RET2, Coatomer subunit delta, Saccharomyces cerevisiae [P43621]

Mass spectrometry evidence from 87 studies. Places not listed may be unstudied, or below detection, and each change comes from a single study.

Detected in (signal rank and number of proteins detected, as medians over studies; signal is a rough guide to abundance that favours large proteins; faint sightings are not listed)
cultured cells; no. 710 of 3100 (79 studies, middle half 600 to 850)
meiotic cells; no. 720 of 2600 (1 study)
colonies; no. 1300 of 2500 (1 study)

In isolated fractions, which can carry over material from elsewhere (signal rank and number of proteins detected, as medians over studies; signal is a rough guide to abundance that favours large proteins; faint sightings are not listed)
cultured cells, cytosol; no. 550 of 2600 (1 study)
cultured cells, soluble fraction; no. 670 of 2700 (1 study)
cultured cells, 78,000 g pellet; no. 710 of 2800 (1 study)
cultured cells, crude membranes; no. 850 of 3500 (1 study)
cultured cells, 24,000 g pellet; no. 900 of 3400 (1 study)
cultured cells, insoluble fraction; no. 920 of 3300 (1 study)
cultured cells, mitochondria; no. 1100 of 4100 (1 study)

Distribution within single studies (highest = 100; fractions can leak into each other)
fractions of cultured cells: whole 100, ER membranes, Rtn1 immunoisolation 88, crude membranes 49, carbonate-washed membranes 38
fractions of cultured cells: 50 kDa filter retentate 100, 30 kDa filter retentate 48, 100 kDa filter retentate 47
fractions of cultured cells: cytosol 100, 78,000 g pellet 57, 1,000 g pellet 57, 24,000 g pellet 51, down to 6,000 g pellet 36

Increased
tunicamycin (4 h) vs untreated — wild-type Saccharomyces cerevisiae cells grown in SCD medium — 1.7-fold (n=4)
nitrogen limitation (C/N 50) vs carbon limitation — Saccharomyces cerevisiae chemostat cultures at dilution rate 0.2 per hour — 2.7-fold (n=2)
nitrogen limitation (C/N 115) vs carbon limitation — Saccharomyces cerevisiae chemostat cultures at dilution rate 0.2 per hour — 2.3-fold (n=2)
37 °C for 60 min vs 25 °C, Hsf1-depleted Msn2/4-deleted cells — Saccharomyces cerevisiae cells — 1.7-fold (n=3)
Hsf1 depletion with Msn2/Msn4 deletion vs wild type, at 37 °C for 60 min — Saccharomyces cerevisiae cells — 2.1-fold (n=3)

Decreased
0.45 mM H2O2 (15 min) vs untreated, monosome fraction — sucrose gradient fractions of formaldehyde-crosslinked cytoplasmic extracts from Saccharomyces cerevisiae BY4741 cells — 4.3-fold (n=4)
10 mM 3-AT (15 min) vs untreated, monosome fraction — sucrose gradient fractions of formaldehyde-crosslinked cytoplasmic extracts from Saccharomyces cerevisiae BY4741 cells — 4.4-fold (n=4)

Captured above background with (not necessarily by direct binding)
Pex3-TurboID pull-down vs control without TurboID, both with 100 µM biotin for 3 h — streptavidin pull-downs from Saccharomyces cerevisiae cells overexpressing Pex3 under the TEF1 promoter, grown in YPAD with biotin — quantified only in Pex3-TurboID (n=3)

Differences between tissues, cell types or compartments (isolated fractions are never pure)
pellet vs supernatant fraction, unstressed — high-speed sedimentation fractions of cross-linked lysate of Saccharomyces cerevisiae cells expressing Myc-tagged Tpk3 — 1.6-fold higher (n=3)

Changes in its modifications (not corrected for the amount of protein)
S328 phosphorylation (P43621): 8 days of starvation vs exponential growth, both untreated — Saccharomyces cerevisiae cells grown in SD medium — quantified only in day 8 untreated (n=3)
T277 phosphorylation (P43621): rapamycin for 1 h vs untreated, in npr1 deletion cells — Saccharomyces cerevisiae cells grown in synthetic dextrose complete medium — 1.5-fold higher (n=3)
T277 phosphorylation (P43621): nitrogen starvation vs exponential growth, wild type — Saccharomyces cerevisiae wild-type cells grown in synthetic dextrose complete medium — 1.9-fold higher (n=6)